Title: Mus musculus DDB1- and CUL4-associated factor 7 (Dcaf7)

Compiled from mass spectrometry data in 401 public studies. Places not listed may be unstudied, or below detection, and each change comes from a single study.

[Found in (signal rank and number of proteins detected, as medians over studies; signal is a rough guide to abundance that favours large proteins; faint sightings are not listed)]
neocortex; #1300 of 5100 (1 study)
embryonic cerebral cortex; #1500 of 6200 (2 studies, 1200 to 1800)
round spermatids; #1500 of 6100 (2 studies, 1400 to 1700)
neuroblastoma tumor; #1800 of 8200 (2 studies, 1500 to 2100)
hypothalamus; #1400 of 5000 (8 studies, middle half 1200 to 1700)
embryo head; #1800 of 7400 (1 study)
astrocytes; #1700 of 6800 (2 studies, 1300 to 2100)
primary neurons; #2000 of 9200 (1 study)
retinal progenitor cells; #1500 of 4700 (1 study)
somites; #1900 of 7500 (1 study)
brainstem; #1600 of 5000 (2 studies, 1200 to 1900)
hematopoietic progenitor cells; #1900 of 6600 (1 study)
suprachiasmatic nucleus; #920 of 1500 (1 study)
spinal cord macrophages; #2200 of 8400 (1 study)
primary myoblasts; #1800 of 6000 (1 study)
spermatogonia; #1900 of 5900 (2 studies, 1800 to 2000)
posterior presomitic mesoderm; #2100 of 7400 (1 study)
B16-F10 cells; #2100 of 7400 (1 study)
γδT17 cells; #1900 of 6100 (1 study)
anterior presomitic mesoderm; #2100 of 7500 (1 study)
head; #1900 of 5800 (1 study)
hippocampal neurons; #2100 of 7300 (2 studies, 2000 to 2200)
nucleus accumbens; #1800 of 5400 (1 study)
neural retina; #2000 of 6200 (2 studies, 2000 to 2100)
forebrain excitatory neurons; #1700 of 4700 (1 study)
dorsal root ganglion; #2600 of 8800 (2 studies, 2500 to 2600)
T cells; #2300 of 6800 (2 studies, 2200 to 2300)
blood basophils; #1700 of 3700 (1 study)
microglia; #2200 of 6300 (7 studies, 1600 to 3300)
blood progenitor cells; #2500 of 8300 (1 study)
cortical cultures; #1800 of 4200 (1 study)
spinal cord; #2000 of 5300 (2 studies, 1400 to 2600)
cortical neurons; #2100 of 5500 (7 studies, 1600 to 4000)
pancreatic cancer cells; #2400 of 7100 (1 study)
dentate gyrus granule cell layer; #1700 of 3700 (1 study)
Pfa1 cells; #1800 of 4100 (1 study)
frontal cortex; #2100 of 5400 (2 studies, 1700 to 2500)
cortical cultures (Mus musculus with Human alphaherpesvirus 1); #1800 of 4100 (1 study)
Hoxb8-FL cells; #1500 of 2600 (1 study)
spinal cord neural stem cells; #2200 of 5400 (1 study)
activated T cells; #1400 of 2300 (1 study)
calvarial osteoblasts; #2100 of 4800 (1 study)
muscle stem cells; #2300 of 5900 (2 studies, 2200 to 2400)
cortical neurons (Mus musculus with West Nile virus); #2100 of 4800 (1 study)
olfactory bulb; #2000 of 4800 (2 studies, 1600 to 2500)
reticulocytes; #1600 of 2700 (1 study)
retina; #2200 of 5400 (6 studies, 1400 to 3100)
kidney glomerulus; #2800 of 8800 (1 study)
spermatocytes; #2500 of 7000 (1 study)
LLC cells; #2200 of 5500 (1 study)
naive CD8+ T cells; #2000 of 4300 (1 study)
liver-recruited macrophages; #2100 of 4600 (1 study)
activated CD4+ T cells; #2100 of 4600 (2 studies)
pancreatic cancer organoids; #2200 of 5100 (1 study)
IMG microglial cells; #2700 of 7700 (2 studies, 2200 to 3200)
CD8+ T cells; #2500 of 6800 (10 studies, middle half 2300 to 2900)
glomeruli; #3000 of 9700 (1 study)
C2C12 cells; #2400 of 6100 (2 studies, 2200 to 2600)
B16 cells; #2300 of 5600 (1 study)
bone marrow pro/pre-B cells; #2000 of 4200 (1 study)
lung fibroblasts; #2700 of 7100 (1 study)
cultured microglia; #2700 of 7000 (1 study)
neural stem cells; #2000 of 4000 (3 studies, 840 to 2500)
midbrain; #2300 of 5100 (1 study)
tendon; #1900 of 3600 (1 study)
soleus muscle; #2200 of 4800 (3 studies, 1700 to 3000)
immortalized bone marrow-derived macrophages; #2300 of 5100 (3 studies, 1400 to 2900)
cerebellum; #2400 of 5700 (6 studies, 1600 to 3000)
embryo; #2400 of 5400 (2 studies, 2300 to 2400)
bEnd.3 cells; #2400 of 5300 (2 studies, 1800 to 2900)
B cells; #2600 of 6800 (2 studies, 2600 to 2700)
peritoneal macrophages; #2700 of 6800 (1 study)
podocytes; #2800 of 7400 (1 study)
pancreatic epithelial cells; #2400 of 5400 (1 study)
CD4+ T cells; #2700 of 7100 (7 studies, 1800 to 3500)
bone marrow inflammatory monocytes; #2700 of 6700 (1 study)
brain; #2500 of 5800 (34 studies, middle half 1900 to 2900)
thalamus; #3100 of 8800 (1 study)
cerebral cortex; #2400 of 5400 (12 studies, middle half 1900 to 2700)
colon epithelium (Mus musculus with Citrobacter rodentium); #2600 of 6300 (1 study)
sperm; #2200 of 4200 (3 studies, 1700 to 2200)
Hoxb8 progenitor cells; #2300 of 4800 (1 study)
small cell lung cancer cells; #2500 of 5700 (1 study)
cardiac outflow tract; #2600 of 6200 (1 study)
activated B cells; #2900 of 7800 (2 studies, 2200 to 3600)
thymus; #3000 of 7800 (3 studies, 1800 to 3900)
Neuro-2a cells; #2900 of 7200 (2 studies, 2700 to 3100)
embryonic fibroblasts; #2800 of 6700 (15 studies, middle half 2700 to 3100)
spleen B cells; #2600 of 5900 (2 studies, 2400 to 2800)
KP-1 cells; #2000 of 3600 (1 study)
splenic red pulp macrophages; #2700 of 6400 (1 study)
cortical thymic epithelial cells; #1900 of 2900 (1 study)
tibialis anterior muscle; #1900 of 3000 (1 study)
preosteoclasts; #2600 of 5600 (1 study)
sciatic nerve; #2800 of 6700 (4 studies, 2300 to 3500)
pluripotent stem cells; #2900 of 7000 (1 study)
striatum; #2700 of 6100 (6 studies, 2100 to 4000)
MutuDC cells; #2800 of 6400 (1 study)
thoracic aorta; #3100 of 7900 (1 study)
lymph node T cells; #2900 of 7000 (1 study)
muscle; #2100 of 3500 (1 study)
preMegE bone marrow progenitors; #2300 of 4200 (1 study)
dentate gyrus; #2400 of 4700 (1 study)
intestinal organoids; #2600 of 5300 (2 studies)
Hepa 1-6 cells; #2800 of 6100 (2 studies, 2300 to 3200)
hippocampus; #2500 of 4900 (28 studies, middle half 2000 to 2700)
liver sinusoidal endothelial cells; #2900 of 6500 (1 study)
lung tumor; #2400 of 4400 (1 study)
mixed forebrain culture; #2100 of 3300 (1 study)
mIMCD-3 cells; #2600 of 5100 (2 studies, 2400 to 2700)
embryonic stem cells; #2600 of 5300 (20 studies, middle half 2500 to 3000)
ovary; #3000 of 6900 (2 studies, 2800 to 3200)
cortico-hippocampal neurons; #2200 of 3800 (1 study)
pancreatic islets; #3100 of 7200 (4 studies, 2900 to 3900)
AML cells; #2700 of 5600 (1 study)
quadriceps muscle; #2500 of 4700 (2 studies, 1800 to 3200)
lens; #2000 of 3100 (2 studies, 2000 to 2100)
skeletal muscle; #3000 of 6500 (3 studies, 2500 to 3400)
paw skin; #3100 of 6900 (2 studies, 2800 to 3400)
cortex; #2400 of 4200 (1 study)
MH22a cells; #3000 of 6300 (1 study)
natural killer cells; #2600 of 4600 (2 studies, 2400 to 2700)
Ba/F3 cells; #2800 of 5300 (2 studies)
testis; #3300 of 7200 (5 studies, 1300 to 4200)
muscle-tendon junction; #2300 of 3400 (1 study)
tenocytes; #3000 of 6200 (1 study)
cytotoxic T cells; #3100 of 6600 (5 studies, 2900 to 3600)
colon epithelial cells; #3200 of 6800 (3 studies, 3000 to 4400)
hippocampal graft (Homo sapiens with Mus musculus); #3400 of 7600 (1 study)
macrophages; #2900 of 5500 (2 studies, 2600 to 3300)
KPK cells; #2400 of 3700 (1 study)
RAW264.7 cells; #3000 of 5700 (2 studies, 2900 to 3100)
colon; #3600 of 8200 (4 studies, 2000 to 4800)
spleen; #3400 of 7000 (10 studies, middle half 2900 to 3900)
activated splenocytes; #2900 of 5000 (1 study)
preCFU-E bone marrow progenitors; #2700 of 4400 (1 study)
bone marrow-derived macrophages; #3300 of 6300 (5 studies, 1100 to 4900)
bone marrow neutrophils; #2500 of 3700 (2 studies, 2400 to 2700)
marginal zone B cells; #2900 of 4900 (1 study)
prefrontal cortex; #3100 of 5600 (4 studies, 1900 to 3300)
splenic marginal zone B cells; #2900 of 4900 (1 study)
corpus callosum; #3000 of 5100 (2 studies, 2900 to 3000)
GT1-7 cells; #2700 of 4200 (1 study)
visceral adipose tissue; #3300 of 6300 (2 studies, 2400 to 4200)
NIH-3T3 cells; #2900 of 4900 (5 studies, 2300 to 3400)
nucleus pulposus; #2700 of 4300 (1 study)
J774A.1 cells; #3200 of 5900 (1 study)
BV-2 cells; #3300 of 6200 (3 studies, 3000 to 3500)
small intestine; #3500 of 6900 (1 study)
brain endothelial cells; #3400 of 6400 (2 studies, 3100 to 3700)
Paneth cells (Mus musculus with Salmonella enterica); #2900 of 4600 (1 study)
subcutaneous adipose tissue; #3400 of 6200 (2 studies, 2600 to 4100)
heart left ventricle; #3100 of 5100 (1 study)
CGR8 cells; #3300 of 6000 (1 study)
gastruloids; #3000 of 5000 (1 study)
stomach; #3800 of 7700 (3 studies, 3300 to 4800)
lung; #3500 of 6600 (9 studies, middle half 2500 to 3700)
blastocyst; #2900 of 4400 (3 studies, 2400 to 3900)
mini-oocytes; #3400 of 6000 (1 study)
lung neutrophils; #2800 of 4200 (1 study)
blood myeloid cells; #3400 of 6000 (1 study)
iKras PDAC cells; #3100 of 5100 (1 study)
pelvis; #3400 of 6100 (1 study)
Th2 cells; #3700 of 7200 (2 studies, 3100 to 4300)
bone marrow; #3800 of 7600 (2 studies, 3600 to 4100)
epididymal white adipose tissue; #3600 of 6700 (2 studies, 3100 to 4200)
late 1-cell embryo; #3200 of 5200 (2 studies)
Paneth cells; #3000 of 4600 (1 study)
bone marrow monocytes; #2800 of 4100 (1 study)
BMA3.1A7 cells; #3300 of 5500 (1 study)
heart; #3100 of 4800 (11 studies, middle half 2400 to 3300)
full-grown oocytes; #2900 of 4200 (1 study)
ML-1 cells; #3800 of 7000 (1 study)
mast cells; #3700 of 6600 (1 study)
forebrain; #4000 of 7600 (1 study)
intestine; #4200 of 8000 (1 study)
cancer-associated fibroblasts; #3500 of 5500 (1 study)
kidney; #4000 of 7100 (8 studies, middle half 3400 to 4200)
diaphragm; #3800 of 6100 (1 study)
brown adipose tissue; #3800 of 6000 (4 studies, 2900 to 4600)
pancreas; #4200 of 7400 (2 studies, 4100 to 4300)
LM3 cells; #3700 of 5800 (1 study)
hepatoma cells; #4600 of 8600 (1 study)
cardiomyocytes; #3800 of 5800 (2 studies, 3500 to 4000)
MII oocytes; #3600 of 5200 (2 studies)
liver; #4100 of 6800 (21 studies, middle half 3400 to 4400)
forearm bone; #4000 of 6400 (1 study)
gonadal white adipocytes; #4500 of 7600 (1 study)
hepatocytes; #4600 of 7700 (2 studies, 4200 to 4900)
spinal cord stem cell cultures; #4700 of 7700 (1 study)
intestinal epithelial cells; #4600 of 7300 (1 study)
large intestine; #4800 of 7300 (1 study)
fibroblasts; #5100 of 7900 (1 study)

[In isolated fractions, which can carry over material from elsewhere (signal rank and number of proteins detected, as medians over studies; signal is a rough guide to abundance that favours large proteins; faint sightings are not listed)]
Engelbreth-Holm-Swarm sarcoma, extracellular matrix; #470 of 1600 (1 study)
bone marrow, cytoplasm; #1700 of 7300 (1 study)
brain endothelial cells, extracellular vesicles; #1400 of 4900 (1 study)
cortical neuron soma, soma; #1600 of 5800 (1 study)
brain microvessels, microvascular fragments; #2000 of 9100 (1 study)
cerebral cortex, synaptoneurosomes; #2100 of 8600 (1 study)
bone marrow, membranes; #2300 of 8900 (1 study)

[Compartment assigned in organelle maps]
nucleus; liver

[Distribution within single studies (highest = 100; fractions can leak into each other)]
brain 100, liver 49, kidney 45
microglia 100, cultured microglia 52, BV-2 cells 33

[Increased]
Acly shRNA knockdown vs control — mouse C3H10T1/2 cells — 1.9× (n=3)
day 3 vs day 0 of reprogramming, wild-type — mouse embryonic fibroblasts and early iPSC colonies during reprogramming with Yamanaka factors — 1.5× (n=3)
day 3 vs day 0 of reprogramming, CYLD-deficient — mouse embryonic fibroblasts and early iPSC colonies during reprogramming with Yamanaka factors — 1.7× (n=3)
96 h vs 0 h — mouse embryonic stem cell-derived gastruloids — 1.5× (n=3)
120 h vs 0 h — mouse embryonic stem cell-derived gastruloids — 2.1× (n=3)
72 h vs 0 h — mouse embryonic stem cell-derived gastruloids — 1.5× (n=3)
LPS (24 h) vs untreated, in MARCKS knockout cells — immortalized mouse macrophages with CRISPR MARCKS knockout — 2.4× (n=3)
postnatal day 30 vs postnatal day 1, wild type — whole lenses of postnatal day 30 C57BL/6J mice vs whole lenses of postnatal day 1 C57BL/6J mice — 1.5× (n=3)
beta-cell Vps41 knockout vs floxed control — pancreatic islets of female mice — 1.5× (n=3)
HDAC1 knockout vs wild type, under classical Th2 polarisation — in vitro polarised CD4+ T cells from spleen and lymph nodes of mice — 1.4× (n=4)

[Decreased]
4 weeks vs 1 week of age — brain of C57BL/6J mice — 1.7× (n=9)
wild-type C. rodentium-attached cells (6 dpi) vs uninfected — EpCAM+ colonic epithelial cells sorted from distal colon of C57BL/6 mice — 1.4× (n=3)
CRM12 C. rodentium-attached cells (6 dpi) vs uninfected — EpCAM+ colonic epithelial cells sorted from distal colon of C57BL/6 mice — 1.4× (n=3)
cycloheximide (12 h) vs untreated (12 h) — cultured early preimplantation embryos of mice — 4.5× (n=2)
200 nM halofuginone (5 h) vs untreated, in eIF2α S/S cells — mouse embryonic fibroblasts with wild-type eIF2α (S/S) — 1.4× (n=2)
serum/LIF steady state vs 2iL ground state — mouse E14Tg2a embryonic stem cells — 1.8× (n=3)
epiblast-like stem cells (72 h) vs 2iL ground state — mouse E14Tg2a embryonic stem cells — 1.5× (n=3)
day 4 neutrophils vs day 0 progenitors, control cells — neutrophils differentiated from mouse Hoxb8 cells for 4 days vs mouse Hoxb8 cell-derived progenitors, before differentiation — 1.6× (n=3)
young plasma sEV injection vs PBS injection — kidney of 21-month-old male C57BL/6J mice — 1.4× (n=4)
late 2-cell embryo vs late 1-cell embryo — mouse oocytes and preimplantation embryos — 1.7× (n=3)
4 weeks vs 1 week of age — liver of C57BL/6J mice — 1.5× (n=10)
poly(I:C) (10 µg/ml, 24 h) vs untrained — macrophages differentiated in culture from mouse Hoxb8 progenitors with M-CSF — 1.6× (n=4)
Pkp2 conditional knockout vs control — right ventricle of mice — 1.3× (n=5)

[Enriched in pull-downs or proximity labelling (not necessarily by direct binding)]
Twinkle-K320E-APEX2 vs empty vector — APEX2 proximity-labelling streptavidin pull-downs from mouse C2C12 myoblasts — quantified only in K320E-APEX2 (n=3)
anti-PER2 immunoprecipitation vs IgG control, wild-type extract — immunoprecipitates from liver nuclear extracts of mice — quantified only in PER2 IP wild-type (n=2)
PROX1 pull-down vs IgG control, with benzonase — benzonase-treated chromatin immunoprecipitates from formaldehyde-crosslinked liver of C57BL/6N mice — quantified only in PROX1 (n=4)
KLF5 antibody pull-down vs IgG control — anti-KLF5 and control IgG immunoprecipitations from mouse trophoblast stem cells — quantified only in TSC KLF5 (n=3)

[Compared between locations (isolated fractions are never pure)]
MoVes vs small EVs — extracellular vesicles from mouse 4T1 breast cancer cells — 2.1× lower (n=3)
isolated brain endothelial cells vs full brain tissue — Mus musculus — 1.9× lower (n=4)
dentate gyrus granule cells vs CA pyramidal cells — Mus musculus — 2.4× higher (n=2)
kidney vs brain — Mus musculus — 2.2× lower (n=2)
kidney vs brain — Mus musculus — 1.7× lower (n=2)
liver vs brain — Mus musculus — 2.1× lower (n=2)
liver vs brain — Mus musculus — 1.6× lower (n=2)
lung vs liver, ZT7 — Mus musculus nuclear extract — 1.5× higher (n=3)
nucleus vs cytosol — mouse neural stem cells — 1.5× lower (n=4)
thymus vs spleen — Mus musculus — 1.5× higher (n=3)